Proteome of the mouse intestine, pooled across four adult ages (rows 1–471 of 8014)

Intestine was dissected from saline-perfused mice aged 4, 8, 12 and 20 months. Its proteins were digested and quantified label-free by data-independent acquisition mass spectrometry. The four ages are combined to describe adult intestinal tissue, both the epithelium and the muscular wall.

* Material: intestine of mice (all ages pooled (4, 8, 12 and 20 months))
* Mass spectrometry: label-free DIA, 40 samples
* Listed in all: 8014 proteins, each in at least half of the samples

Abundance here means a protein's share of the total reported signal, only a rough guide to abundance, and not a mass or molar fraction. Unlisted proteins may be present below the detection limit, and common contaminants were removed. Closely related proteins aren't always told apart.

* Histone H2AX (H2ax) — 5.1%
* Actin, cytoplasmic 1 (Actb) — 4.1%
* Histone H4 (H4c1) — 3.1%
* Actin, gamma-enteric smooth muscle (Actg2) — 1.7%
* Histone H3.3C (H3-5/H3c1/H3c2/…) — 1.7%
* Histone H2B type 1-M (H2bc14/H2bc9/H2bc18/…) — 1.2%
* Tropomyosin beta chain (Tpm2) — 0.88%
* Albumin (Alb) — 0.88%
* Histone H1.2 (H1-2) — 0.86%
* Myosin light polypeptide 6 (Myl6) — 0.85%
* Elongation factor 1-alpha 1 (Eef1a1) — 0.78%
* Galectin-2 (Lgals2) — 0.73%
* Alpha-defensin 23 (Defa23) — 0.64%
* Histone H1.4 (H1-4) — 0.63%
* Fatty acid-binding protein, intestinal (Fabp2) — 0.59%
* Histone H2A type 1-B (H2ac4/H2ac6/H2ac7/…) — 0.59%
* Keratin, type II cytoskeletal 8 (Krt8) — 0.57%
* Myosin regulatory light polypeptide 9 (Myl9) — 0.56%
* Gastrotropin (Fabp6) — 0.51%
* Alpha-defensin 29 (Defa29) — 0.51%
* Transgelin (Tagln) — 0.46%
* Glyceraldehyde-3-phosphate dehydrogenase (Gapdh) — 0.46%
* Myosin-11 (Myh11) — 0.44%
* Calponin-1 (Cnn1) — 0.42%
* Beta-globin (Hbb-bs) — 0.4%
* ADP/ATP translocase 2 (Slc25a5) — 0.4%
* Thioredoxin (Txn) — 0.4%
* Desmin (Des) — 0.38%
* Cytochrome c oxidase subunit 5A, mitochondrial (Cox5a) — 0.37%
* 14-3-3 protein epsilon (Ywhae) — 0.36%
* Anterior gradient protein 2 homolog (Agr2) — 0.36%
* ATP synthase F(1) complex subunit alpha, mitochondrial (Atp5f1a) — 0.33%
* Endoplasmic reticulum chaperone BiP (Hspa5) — 0.33%
* ATP synthase F(1) complex catalytic subunit beta, mitochondrial (Atp5f1b) — 0.33%
* Galectin-4 (Lgals4) — 0.32%
* Protein disulfide-isomerase A3 (Pdia3) — 0.32%
* Protein disulfide-isomerase (P4hb) — 0.31%
* Alpha globin 1 (Hba-a1) — 0.31%
* Alpha-defensin 20 (Defa20) — 0.31%
* Peroxiredoxin-1 (Prdx1) — 0.29%
* Fatty acid-binding protein, liver (Fabp1) — 0.29%
* Profilin-1 (Pfn1) — 0.28%
* Peptidyl-prolyl cis-trans isomerase A (Ppia) — 0.28%
* Prosaposin (Psap) — 0.27%
* Malate dehydrogenase, mitochondrial (Mdh2) — 0.26%
* Creatine kinase B-type (Ckb) — 0.26%
* Alpha-defensin 22 (Defa22/Defa21) — 0.26%
* Sodium/potassium-transporting ATPase subunit alpha-1 (Atp1a1) — 0.26%
* L-lactate dehydrogenase A chain (Ldha) — 0.25%
* Retinol-binding protein 2 (Rbp2) — 0.24%
* Cytochrome c, somatic (Cycs) — 0.24%
* Myosin light chain kinase, smooth muscle (Mylk) — 0.24%
* Histone H1.5 (H1-5) — 0.24%
* Vimentin (Vim) — 0.23%
* 14-3-3 protein zeta/delta (Ywhaz) — 0.23%
* Malate dehydrogenase, cytoplasmic (Mdh1) — 0.23%
* Heat shock cognate 71 kDa protein (Hspa8) — 0.23%
* Tubulin beta-5 chain (Tubb5) — 0.22%
* Cadherin-17 (Cdh17) — 0.22%
* Tubulin alpha-4A chain (Tuba4a) — 0.21%
* Fructose-bisphosphate aldolase B (Aldob) — 0.21%
* Calmodulin-3 (Calm3) — 0.21%
* Endoplasmin (Hsp90b1) — 0.21%
* Heat shock protein HSP 90-beta (Hsp90ab1) — 0.21%
* AHNAK nucleoprotein (desmoyokin) (Ahnak) — 0.21%
* Transgelin-2 (Tagln2) — 0.2%
* Creatine kinase U-type, mitochondrial (Ckmt1) — 0.2%
* Tropomyosin alpha-1 chain (Tpm1) — 0.19%
* 10 kDa heat shock protein, mitochondrial (Hspe1) — 0.19%
* Superoxide dismutase [Cu-Zn] (Sod1) — 0.19%
* Cytochrome c oxidase subunit 4 isoform 1, mitochondrial (Cox4i1) — 0.19%
* Keratin, type I cytoskeletal 19 (Krt19) — 0.19%
* Ubiquitin-ribosomal protein eS31 fusion protein (Rps27a) — 0.19%
* Destrin (Dstn) — 0.19%
* Cytochrome b-c1 complex subunit 2, mitochondrial (Uqcrc2) — 0.19%
* Carbonic anhydrase 1 (Ca1) — 0.19%
* Sodium/potassium-transporting ATPase subunit beta-1 (Atp1b1) — 0.18%
* Filamin-A (Flna) — 0.18%
* Tubulin alpha-1C chain (Tuba1c) — 0.18%
* Elongation factor 2 (Eef2) — 0.17%
* Cysteine-rich protein 1 (Crip1) — 0.17%
* Fructose-bisphosphate aldolase A (Aldoa) — 0.17%
* Myosin-10 (Myh10) — 0.17%
* 60 kDa heat shock protein, mitochondrial (Hspd1) — 0.17%
* Alpha-actinin-4 (Actn4) — 0.17%
* Calreticulin (Calr) — 0.17%
* Pyruvate kinase PKM (Pkm) — 0.17%
* Aldehyde dehydrogenase X, mitochondrial (Aldh1b1) — 0.17%
* Cytochrome c oxidase subunit 6B1 (Cox6b1) — 0.17%
* Small ribosomal subunit protein eS25 (Rps25) — 0.17%
* Triosephosphate isomerase (Tpi1) — 0.16%
* Small ribosomal subunit protein eS12 (Rps12) — 0.16%
* Immunoglobulin heavy constant alpha (Igha) — 0.16%
* Myosin regulatory light chain 12B (Myl12b) — 0.16%
* Heterogeneous nuclear ribonucleoproteins A2/B1 (Hnrnpa2b1) — 0.15%
* Nucleoside diphosphate kinase A (Nme1) — 0.15%
* Transketolase (Tkt) — 0.15%
* Aminopeptidase N (Anpep) — 0.15%
* Large ribosomal subunit protein P1 (Rplp1) — 0.15%
* Pyrethroid hydrolase Ces2e (Ces2e) — 0.15%
* Histone H1.0 (H1-0) — 0.15%
* High mobility group protein B1 (Hmgb1) — 0.15%
* Cytochrome c oxidase subunit 5B, mitochondrial (Cox5b) — 0.15%
* Sorbin and SH3 domain-containing protein 2 (Sorbs2) — 0.14%
* Glutathione S-transferase omega-1 (Gsto1) — 0.14%
* Villin-1 (Vil1) — 0.14%
* 14-3-3 protein sigma (Sfn) — 0.14%
* Cofilin-1 (Cfl1) — 0.14%
* ATP synthase F(1) complex subunit delta, mitochondrial (Atp5f1d) — 0.14%
* Cytochrome c oxidase subunit 2 (Mtco2) — 0.13%
* ATP synthase peripheral stalk subunit d, mitochondrial (Atp5pd) — 0.13%
* Cytochrome b-c1 complex subunit 7 (Uqcrb) — 0.13%
* Sterol carrier protein 2 (Scp2) — 0.13%
* Fc fragment of IgG-binding protein (Fcgbp) — 0.13%
* Cytochrome c oxidase subunit 7A2, mitochondrial (Cox7a2) — 0.12%
* Annexin A4 (Anxa4) — 0.12%
* Large ribosomal subunit protein P2 (Rplp2) — 0.12%
* Proteasome activator complex subunit 1 (Psme1) — 0.12%
* Peroxiredoxin-6 (Prdx6) — 0.12%
* UMP-CMP kinase (Cmpk1) — 0.12%
* Adenosine 5'-monophosphoramidase HINT1 (Hint1) — 0.12%
* Beta-enolase (Eno3) — 0.12%
* Isocitrate dehydrogenase [NADP] cytoplasmic (Idh1) — 0.12%
* Na(+)/H(+) exchange regulatory cofactor NHE-RF1 (Nherf1) — 0.12%
* Leukocyte elastase inhibitor A (Serpinb1a) — 0.12%
* Cytochrome c oxidase subunit 6C (Cox6c) — 0.11%
* Pancreatic alpha-amylase 2a5 (Amy2a5) — 0.11%
* Lysozyme C-1 (Lyz1) — 0.11%
* Cytochrome b5 type B (Cyb5b) — 0.11%
* Heterogeneous nuclear ribonucleoprotein A3 (Hnrnpa3) — 0.11%
* Alpha-enolase (Eno1) — 0.11%
* Glutathione S-transferase P 1 (Gstp1) — 0.11%
* Small ribosomal subunit protein eS21 (Rps21) — 0.11%
* Plastin-1 (Pls1) — 0.11%
* Acyl-CoA-binding protein (Dbi) — 0.11%
* ATPase inhibitor, mitochondrial (Atp5if1) — 0.1%
* Aconitate hydratase, mitochondrial (Aco2) — 0.1%
* Lumican (Lum) — 0.1%
* ATP synthase peripheral stalk subunit F6, mitochondrial (Atp5pf) — 0.1%
* Protein disulfide-isomerase A6 (Pdia6) — 0.1%
* Ras-related protein Rab-33B (Rab33b) — 0.099%
* Glutathione S-transferase Mu 2 (Gstm2) — 0.099%
* Cytosolic non-specific dipeptidase (Cndp2) — 0.097%
* Annexin A2 (Anxa2) — 0.097%
* Mitogen-activated protein kinase kinase kinase 19 (Map3k19) — 0.096%
* Leucine-rich repeat-containing protein 59 (Lrrc59) — 0.095%
* Ornithine aminotransferase, mitochondrial (Oat) — 0.094%
* Small ribosomal subunit protein uS13 (Rps18) — 0.094%
* Large ribosomal subunit protein uL15 (Rpl27a) — 0.093%
* Cytochrome c oxidase subunit NDUFA4 (Ndufa4) — 0.092%
* Nucleophosmin (Npm1) — 0.092%
* Keratin, type I cytoskeletal 20 (Krt20) — 0.091%
* Small ribosomal subunit protein uS10 (Rps20) — 0.09%
* Phosphoglycerate kinase 1 (Pgk1) — 0.09%
* Large ribosomal subunit protein eL32 (Rpl32) — 0.09%
* Small ribosomal subunit protein uS2 (Rpsa) — 0.09%
* Eukaryotic translation initiation factor 5A-1 (Eif5a) — 0.089%
* Heterogeneous nuclear ribonucleoprotein A/B (Hnrnpab) — 0.089%
* Small ribosomal subunit protein uS4 (Rps9) — 0.089%
* Large ribosomal subunit protein uL11 (Rpl12) — 0.088%
* Glutathione S-transferase A4 (Gsta4) — 0.088%
* Mucin-2 (Muc2) — 0.088%
* Barrier-to-autointegration factor (Banf1) — 0.088%
* Transforming protein RhoA (Rhoa) — 0.088%
* Heat shock protein 75 kDa, mitochondrial (Trap1) — 0.087%
* Elongation factor 1-gamma (Eef1g) — 0.086%
* Small ribosomal subunit protein eS19 (Rps19) — 0.086%
* Glutathione S-transferase Mu 1 (Gstm1) — 0.086%
* Heterogeneous nuclear ribonucleoprotein K (Hnrnpk) — 0.086%
* Small ribosomal subunit protein uS3 (Rps3) — 0.085%
* Ezrin (Ezr) — 0.085%
* Alpha-1-antitrypsin 1-4 (Serpina1d) — 0.084%
* Eukaryotic initiation factor 4A-I (Eif4a1) — 0.084%
* Cytochrome b5 (Cyb5a) — 0.084%
* Peroxiredoxin-5, mitochondrial (Prdx5) — 0.083%
* Citrate synthase, mitochondrial (Cs) — 0.082%
* Serpin B6 (Serpinb6) — 0.082%
* Elongation factor 1-beta (Eef1b) — 0.081%
* Glutathione S-transferase A2 (Gsta2) — 0.081%
* Small ribosomal subunit protein eS4 (Rps4x) — 0.08%
* Long-chain-fatty-acid--CoA ligase 5 (Acsl5) — 0.08%
* Galectin-1 (Lgals1) — 0.08%
* Caldesmon 1 (Cald1) — 0.08%
* Protein S100-A6 (S100a6) — 0.08%
* Small ribosomal subunit protein uS15 (Rps13) — 0.079%
* Alpha-actinin-1 (Actn1) — 0.079%
* Peptidyl-prolyl cis-trans isomerase B (Ppib) — 0.079%
* Tubulin beta-4A chain (Tubb4a) — 0.079%
* Translocon-associated protein subunit alpha (Ssr1) — 0.079%
* Apolipoprotein A-I (Apoa1) — 0.079%
* ATP synthase subunit gamma (Atp5c1) — 0.079%
* Prostaglandin E synthase 3 (Ptges3) — 0.078%
* Ubiquitin-conjugating enzyme E2 variant 2 (Ube2v2) — 0.078%
* Adenylate kinase 2, mitochondrial (Ak2) — 0.078%
* ATP synthase F(0) complex subunit f, mitochondrial (Atp5mf) — 0.077%
* Sorcin (Sri) — 0.077%
* Peroxiredoxin-4 (Prdx4) — 0.077%
* Calnexin (Canx) — 0.077%
* Phosphatidylethanolamine-binding protein 1 (Pebp1) — 0.077%
* Anionic trypsin-2 (Prss2) — 0.076%
* Serine/arginine-rich splicing factor 3 (Srsf3) — 0.076%
* Solute carrier family 25 member 3 (Slc25a3) — 0.076%
* Small ribosomal subunit protein eS1 (Rps3a) — 0.076%
* Annexin A5 (Anxa5) — 0.076%
* Apoptosis-associated speck-like protein containing a CARD (Pycard) — 0.075%
* Elongation factor 1-delta (Eef1d) — 0.075%
* Maltase-glucoamylase (Mgam) — 0.075%
* Heterogeneous nuclear ribonucleoprotein D0 (Hnrnpd) — 0.075%
* Ferritin heavy chain (Fth1) — 0.074%
* Calcium-activated chloride channel regulator 1 (Clca1) — 0.074%
* Microsomal triglyceride transfer protein large subunit (Mttp) — 0.074%
* Non-selective voltage-gated ion channel VDAC2 (Vdac2) — 0.073%
* Ras-related protein Rab-35 (Rab35) — 0.073%
* Cytochrome b-c1 complex subunit 1, mitochondrial (Uqcrc1) — 0.073%
* Acidic leucine-rich nuclear phosphoprotein 32 family member A (Anp32a) — 0.073%
* Vinculin (Vcl) — 0.072%
* Small ribosomal subunit protein RACK1 (Rack1) — 0.072%
* Tubulin beta-6 chain (Tubb6) — 0.072%
* Large ribosomal subunit protein eL19 (Rpl19) — 0.072%
* Succinate dehydrogenase [ubiquinone] iron-sulfur subunit, mitochondrial (Sdhb) — 0.072%
* Rab GDP dissociation inhibitor beta (Gdi2) — 0.072%
* High mobility group protein B2 (Hmgb2) — 0.072%
* Aldehyde dehydrogenase, mitochondrial (Aldh2) — 0.072%
* Small ribosomal subunit protein uS8 (Rps15a) — 0.072%
* Macrophage migration inhibitory factor (Mif) — 0.071%
* ADP/ATP translocase 1 (Slc25a4) — 0.071%
* Small ribosomal subunit protein eS26 (Rps26) — 0.071%
* Amine oxidase [flavin-containing] A (Maoa) — 0.071%
* Cytochrome c1, heme protein, mitochondrial (Cyc1) — 0.069%
* Large ribosomal subunit protein eL18 (Rpl18) — 0.069%
* 6-phosphogluconate dehydrogenase, decarboxylating (Pgd) — 0.069%
* Small ribosomal subunit protein eS7 (Rps7) — 0.068%
* Myosin-9 (Myh9) — 0.068%
* Carbonyl reductase [NADPH] 1 (Cbr1) — 0.068%
* H-2 class I histocompatibility antigen, D-B alpha chain (H2-D1) — 0.068%
* Large ribosomal subunit protein eL31 (Rpl31) — 0.067%
* Large ribosomal subunit protein uL1 (Rpl10a) — 0.067%
* Epithelial cell adhesion molecule (Epcam) — 0.067%
* Cytochrome b-c1 complex subunit Rieske, mitochondrial (Uqcrfs1) — 0.067%
* Dihydrolipoyllysine-residue succinyltransferase component of 2-oxoglutarate dehydrogenase complex, mitochondrial (Dlst) — 0.067%
* Large ribosomal subunit protein uL2 (Rpl8) — 0.067%
* Small ribosomal subunit protein eS28 (Rps28) — 0.067%
* Transaldolase (Taldo1) — 0.066%
* Ubiquitin-like FUBI-ribosomal protein eS30 fusion protein (Fau) — 0.066%
* Large ribosomal subunit protein eL13 (Rpl13) — 0.066%
* Large ribosomal subunit protein eL30 (Rpl30) — 0.066%
* Histone H2A.Z (H2az1/H2az2) — 0.066%
* Alcohol dehydrogenase 1 (Adh1) — 0.065%
* Prelamin-A/C (Lmna) — 0.065%
* Collagen alpha-2(I) chain (Col1a2) — 0.065%
* UDP-glucuronosyltransferase 1A7 (Ugt1a7) — 0.065%
* Actin-related protein 2/3 complex subunit 5 (Arpc5) — 0.065%
* Heterogeneous nuclear ribonucleoprotein U (Hnrnpu) — 0.065%
* Membrane-associated progesterone receptor component 1 (Pgrmc1) — 0.064%
* Large ribosomal subunit protein eL22 (Rpl22) — 0.064%
* Proteasome activator complex subunit 2 (Psme2) — 0.064%
* Bifunctional 3'-phosphoadenosine 5'-phosphosulfate synthase 2 (Papss2) — 0.064%
* Poly(rC)-binding protein 1 (Pcbp1) — 0.064%
* Isocitrate dehydrogenase [NAD] subunit alpha, mitochondrial (Idh3a) — 0.064%
* Carboxylesterase 1F (Ces1f) — 0.064%
* Serine/arginine-rich splicing factor 6 (Srsf6) — 0.063%
* Large ribosomal subunit protein eL27 (Rpl27) — 0.063%
* Heat shock protein HSP 90-alpha (Hsp90aa1) — 0.063%
* Large ribosomal subunit protein uL4 (Rpl4) — 0.063%
* Carbamoyl-phosphate synthase [ammonia], mitochondrial (Cps1) — 0.063%
* Large ribosomal subunit protein eL33 (Rpl35a) — 0.062%
* Glycerol-3-phosphate dehydrogenase [NAD(+)], cytoplasmic (Gpd1) — 0.062%
* Heterogeneous nuclear ribonucleoprotein F (Hnrnpf) — 0.062%
* Parkinson disease protein 7 homolog (Park7) — 0.062%
* Tubulin beta-4B chain (Tubb4b) — 0.062%
* Alpha-1-antitrypsin 1-1 (Serpina1a) — 0.062%
* Stress-70 protein, mitochondrial (Hspa9) — 0.061%
* Integrin beta-1 (Itgb1) — 0.061%
* Aldehyde dehydrogenase 1A1 (Aldh1a1) — 0.061%
* Large ribosomal subunit protein uL24 (Rpl26) — 0.061%
* Tropomyosin alpha-3 chain (Tpm3) — 0.061%
* Dihydrolipoyllysine-residue acetyltransferase component of pyruvate dehydrogenase complex, mitochondrial (Dlat) — 0.06%
* Cytochrome c oxidase subunit 7C, mitochondrial (Cox7c) — 0.06%
* Small ribosomal subunit protein uS7 (Rps5) — 0.06%
* Small ribosomal subunit protein uS9 (Rps16) — 0.06%
* Chymotrypsinogen B (Ctrb1) — 0.059%
* Large ribosomal subunit protein uL5 (Rpl11) — 0.059%
* Nucleolin (Ncl) — 0.059%
* PDZ and LIM domain protein 1 (Pdlim1) — 0.059%
* Large ribosomal subunit protein eL6 (Rpl6) — 0.059%
* Cysteine and glycine-rich protein 1 (Csrp1) — 0.058%
* Transitional endoplasmic reticulum ATPase (Vcp) — 0.058%
* Large ribosomal subunit protein eL8 (Rpl7a) — 0.058%
* WD repeat-containing protein 1 (Wdr1) — 0.057%
* ATP synthase subunit O, mitochondrial (Atp5o) — 0.056%
* Inorganic pyrophosphatase (Ppa1) — 0.056%
* Non-selective voltage-gated ion channel VDAC1 (Vdac1) — 0.056%
* Large ribosomal subunit protein eL36 (Rpl36) — 0.056%
* Large ribosomal subunit protein eL14 (Rpl14) — 0.056%
* Small ribosomal subunit protein eS6 (Rps6) — 0.056%
* Hydroxyacyl-coenzyme A dehydrogenase, mitochondrial (Hadh) — 0.056%
* Thioredoxin domain-containing protein 17 (Txndc17) — 0.056%
* Collagen alpha-1(I) chain (Col1a1) — 0.055%
* Sodium/glucose cotransporter 1 (Slc5a1) — 0.055%
* Glucose-6-phosphate isomerase (Gpi) — 0.055%
* Arginase-2, mitochondrial (Arg2) — 0.055%
* Cytochrome b-c1 complex subunit 9 (Uqcr10) — 0.055%
* Small ribosomal subunit protein uS11 (Rps14) — 0.055%
* Aspartate aminotransferase, mitochondrial (Got2) — 0.054%
* Electron transfer flavoprotein subunit beta (Etfb) — 0.054%
* GTP-binding nuclear protein Ran (Ran) — 0.054%
* Cytochrome b-c1 complex subunit 8 (Uqcrq) — 0.054%
* Small ribosomal subunit protein eS8 (Rps8) — 0.053%
* Galactokinase (Galk1) — 0.053%
* Adenylyl cyclase-associated protein 1 (Cap1) — 0.053%
* Serotransferrin (Tf) — 0.053%
* Basigin (Bsg) — 0.053%
* Prothymosin alpha (Ptma) — 0.053%
* Immunoglobulin J chain (Jchain) — 0.052%
* Eukaryotic translation initiation factor 3 subunit L (Eif3l) — 0.052%
* Large ribosomal subunit protein uL30 (Rpl7) — 0.052%
* Glutamate dehydrogenase 1, mitochondrial (Glud1) — 0.052%
* Large ribosomal subunit protein uL3 (Rpl3) — 0.052%
* Zymogen granule membrane protein 16 (Zg16) — 0.052%
* Large ribosomal subunit protein uL6 (Rpl9) — 0.052%
* Peroxiredoxin-2 (Prdx2) — 0.052%
* Ras-related C3 botulinum toxin substrate 1 (Rac1) — 0.052%
* Nucleoside diphosphate kinase B (Nme2) — 0.052%
* Fatty acid-binding protein, adipocyte (Fabp4) — 0.052%
* Coactosin-like protein (Cotl1) — 0.051%
* Actin-related protein 2/3 complex subunit 4 (Arpc4) — 0.05%
* Cytochrome c oxidase subunit 6A1, mitochondrial (Cox6a1) — 0.049%
* 1,5-anhydro-D-fructose reductase (Akr1e2) — 0.049%
* ATP synthase F(0) complex subunit e, mitochondrial (Atp5me) — 0.049%
* UDP-glucose 6-dehydrogenase (Ugdh) — 0.049%
* Large ribosomal subunit protein eL34 (Rpl34) — 0.049%
* Adenosylhomocysteinase (Ahcy) — 0.049%
* ATP synthase F(1) complex subunit epsilon, mitochondrial (Atp5f1e) — 0.049%
* Protein disulfide-isomerase A4 (Pdia4) — 0.049%
* Intelectin-1a (Itln1) — 0.049%
* Colipase (Clps) — 0.049%
* Core histone macro-H2A.1 (Macroh2a1) — 0.049%
* Large ribosomal subunit protein uL10 (Rplp0) — 0.049%
* Succinate dehydrogenase [ubiquinone] flavoprotein subunit, mitochondrial (Sdha) — 0.048%
* Purine nucleoside phosphorylase (Pnp) — 0.048%
* 14-3-3 protein theta (Ywhaq) — 0.048%
* Large ribosomal subunit protein uL29 (Rpl35) — 0.047%
* Ras-related protein Rab-1B (Rab1b) — 0.047%
* Acidic leucine-rich nuclear phosphoprotein 32 family member B (Anp32b) — 0.047%
* Calumenin (Calu) — 0.047%
* Unconventional myosin-VI (Myo6) — 0.047%
* Clathrin heavy chain 1 (Cltc) — 0.047%
* Trifunctional enzyme subunit alpha, mitochondrial (Hadha) — 0.047%
* Glutathione S-transferase 3, mitochondrial (Mgst3) — 0.047%
* Caveolae-associated protein 1 (Cavin1) — 0.047%
* Methanethiol oxidase (Selenbp1) — 0.047%
* Spectrin alpha chain, non-erythrocytic 1 (Sptan1) — 0.046%
* Large ribosomal subunit protein uL14 (Rpl23) — 0.046%
* Fumarate hydratase, mitochondrial (Fh) — 0.046%
* Annexin A6 (Anxa6) — 0.046%
* Trifunctional enzyme subunit beta, mitochondrial (Hadhb) — 0.046%
* Large ribosomal subunit protein uL13 (Rpl13a) — 0.046%
* Cell surface A33 antigen (Gpa33) — 0.046%
* Guanine deaminase (Gda) — 0.046%
* Glucosidase 2 subunit beta (Prkcsh) — 0.046%
* S-formylglutathione hydrolase (Esd) — 0.046%
* Transthyretin (Ttr) — 0.046%
* Ras-related protein Rap-1A (Rap1a) — 0.046%
* Small ribosomal subunit protein uS17 (Rps11) — 0.046%
* D-beta-hydroxybutyrate dehydrogenase, mitochondrial (Bdh1) — 0.046%
* NADH-cytochrome b5 reductase 3 (Cyb5r3) — 0.046%
* Spectrin beta chain, non-erythrocytic 1 (Sptbn1) — 0.045%
* NADH dehydrogenase [ubiquinone] 1 beta subcomplex subunit 8, mitochondrial (Ndufb8) — 0.045%
* Large ribosomal subunit protein eL21 (Rpl21) — 0.045%
* Protein S100-A10 (S100a10) — 0.045%
* Peptidyl-prolyl cis-trans isomerase FKBP1A (Fkbp1a) — 0.045%
* Large ribosomal subunit protein uL22 (Rpl17) — 0.045%
* Small ribosomal subunit protein uS5 (Rps2) — 0.045%
* NADPH--cytochrome P450 reductase (Por) — 0.045%
* GDP-mannose 4,6 dehydratase (Gmds) — 0.045%
* Large ribosomal subunit protein eL42 (Rpl36a) — 0.044%
* Phosphoglycerate mutase 1 (Pgam1) — 0.044%
* Large ribosomal subunit protein uL18 (Rpl5) — 0.044%
* PDZ and LIM domain protein 3 (Pdlim3) — 0.044%
* Spliceosome RNA helicase Ddx39b (Ddx39b) — 0.044%
* Nascent polypeptide-associated complex subunit alpha, muscle-specific form (Naca) — 0.044%
* Proteasome subunit alpha type-1 (Psma1) — 0.044%
* Clathrin light chain A (Clta) — 0.044%
* ATP synthase peripheral stalk subunit b, mitochondrial (Atp5pb) — 0.044%
* Actin-related protein 2/3 complex subunit 3 (Arpc3) — 0.044%
* Serine/threonine-protein phosphatase PP1-beta catalytic subunit (Ppp1cb) — 0.043%
* Rho GDP-dissociation inhibitor 1 (Arhgdia) — 0.043%
* 14-3-3 protein eta (Ywhah) — 0.043%
* Elongation factor Tu, mitochondrial (Tufm) — 0.043%
* Translationally-controlled tumor protein (Tpt1) — 0.043%
* ADP-ribosylation factor 4 (Arf4) — 0.043%
* Costars family protein ABRACL (Abracl) — 0.043%
* Actin-related protein 2 (Actr2) — 0.043%
* Copper transport protein ATOX1 (Atox1) — 0.043%
* LIM and SH3 domain protein 1 (Lasp1) — 0.043%
* Non-selective voltage-gated ion channel VDAC3 (Vdac3) — 0.043%
* Apolipoprotein A-IV (Apoa4) — 0.042%
* Stress-induced-phosphoprotein 1 (Stip1) — 0.042%
* NADH dehydrogenase [ubiquinone] 1 beta subcomplex subunit 1 (Ndufb1) — 0.042%
* Protein transport protein Sec61 subunit beta (Sec61b) — 0.042%
* Alpha-defensin 24 (Defa24) — 0.042%
* Cytochrome b-c1 complex subunit 6, mitochondrial (Uqcrh) — 0.042%
* 2-oxoglutarate dehydrogenase complex component E1 (Ogdh) — 0.042%
* Synaptic vesicle membrane protein VAT-1 homolog (Vat1) — 0.042%
* Aldo-keto reductase family 1 member C13 (Akr1c13) — 0.042%
* Large ribosomal subunit protein uL16 (Rpl10) — 0.041%
* ATP-dependent RNA helicase DDX3X (Ddx3x) — 0.041%
* Large ribosomal subunit protein eL24 (Rpl24) — 0.041%
* Mitochondrial amidoxime reducing component 2 (Mtarc2) — 0.041%
* Heat shock protein beta-1 (Hspb1) — 0.041%
* Large ribosomal subunit protein eL15 (Rpl15) — 0.041%
* Serine/arginine-rich splicing factor 2 (Srsf2) — 0.041%
* Protein S100-A11 (S100a11) — 0.041%
* Electron transfer flavoprotein subunit alpha, mitochondrial (Etfa) — 0.041%
* Guanine nucleotide-binding protein G(I)/G(S)/G(O) subunit gamma-12 (Gng12) — 0.041%
* Tetraspanin-8 (Tspan8) — 0.041%
* Decorin (Dcn) — 0.04%
* Protein SET (Set) — 0.04%
* Cathepsin B (Ctsb) — 0.04%
* Lactoylglutathione lyase (Glo1) — 0.04%
* Small ribosomal subunit protein eS27 (Rps27) — 0.04%
* Guanine nucleotide-binding protein G(I)/G(S)/G(T) subunit beta-1 (Gnb1) — 0.04%
* Biglycan (Bgn) — 0.04%
* Small ubiquitin-related modifier 2 (Sumo2) — 0.04%
* Sucrase isomaltase (alpha-glucosidase) (Sis) — 0.04%
* NADH dehydrogenase [ubiquinone] 1 beta subcomplex subunit 10 (Ndufb10) — 0.04%
* Catenin alpha-1 (Ctnna1) — 0.04%
* NADH dehydrogenase [ubiquinone] iron-sulfur protein 8, mitochondrial (Ndufs8) — 0.039%
* Lamina-associated polypeptide 2, isoforms alpha/zeta (Tmpo) — 0.039%
* Aldo-keto reductase family 1 member A1 (Akr1a1) — 0.039%
* Glyoxalase domain-containing protein 5 (Glod5) — 0.039%
* 3-ketoacyl-CoA thiolase, mitochondrial (Acaa2) — 0.039%
* 3'(2'),5'-bisphosphate nucleotidase 1 (Bpnt1) — 0.039%
* Acetyl-CoA acetyltransferase, mitochondrial (Acat1) — 0.038%
* Sulfotransferase 1B1 (Sult1b1) — 0.038%
* Adenosine deaminase (Ada) — 0.038%
* Myosin light chain 3 (Myl3) — 0.038%
* Mesencephalic astrocyte-derived neurotrophic factor (Manf) — 0.038%
* Mucin-13 (Muc13) — 0.038%
* Thioredoxin domain-containing protein 5 (Txndc5) — 0.038%
* Alcohol dehydrogenase 6A (class V) (Adh6a) — 0.038%
* Large ribosomal subunit protein eL38 (Rpl38) — 0.038%
* Dolichyl-diphosphooligosaccharide--protein glycosyltransferase subunit 1 (Rpn1) — 0.038%
* Eukaryotic translation initiation factor 4H (Eif4h) — 0.038%
* Ubiquitin-conjugating enzyme E2 N (Ube2n) — 0.038%
* SH3 domain-binding glutamic acid-rich-like protein 3 (Sh3bgrl3) — 0.038%
* Lipoma-preferred partner homolog (Lpp) — 0.038%
* Hexokinase HKDC1 (Hkdc1) — 0.038%
* Small ribosomal subunit protein eS17 (Rps17) — 0.038%
* Large ribosomal subunit protein uL23 (Rpl23a) — 0.037%
* Myosin-14 (Myh14) — 0.037%
* PDZ and LIM domain protein 7 (Pdlim7) — 0.037%
* Ribosome-binding protein 1 (Rrbp1) — 0.037%
* Ubiquitin-like modifier-activating enzyme 1 (Uba1) — 0.037%
* Dihydrolipoyl dehydrogenase, mitochondrial (Dld) — 0.037%
* Cell division control protein 42 homolog (Cdc42) — 0.037%
* Proliferation-associated protein 2G4 (Pa2g4) — 0.037%
* Amino acid transporter heavy chain SLC3A2 (Slc3a2) — 0.037%
* Cytidine deaminase (Cda) — 0.037%
* ADP-ribosylation factor 2 (Arf2) — 0.037%
* Small ribosomal subunit protein eS10 (Rps10) — 0.037%
* Cation channel sperm-associated targeting subunit tau (C2cd6) — 0.037%
* Guanine nucleotide-binding protein subunit alpha-13 (Gna13) — 0.037%
* Large ribosomal subunit protein eL28 (Rpl28) — 0.037%
* Talin-1 (Tln1) — 0.037%
* Thioredoxin-dependent peroxide reductase, mitochondrial (Prdx3) — 0.036%
* Large ribosomal subunit protein eL29 (Rpl29) — 0.036%
* Large ribosomal subunit protein eL20 (Rpl18a) — 0.036%
* Triokinase/FMN cyclase (Tkfc) — 0.036%
* Ras-related protein Rab-11B (Rab11b) — 0.036%
* Thymosin beta-4 (Tmsb4x) — 0.036%

Paneth cell alpha-defensins rank highly and point to small intestine. So do enterocyte lipid-binding proteins, namely intestinal Fabp2, the ileal bile-acid binder Fabp6 and the retinol-binding Rbp2. Galectins 2 and 4 and the mucus-related Agr2 are also prominent. Smooth-muscle proteins (Actg2, Myh11, calponin, desmin) reflect the gut wall.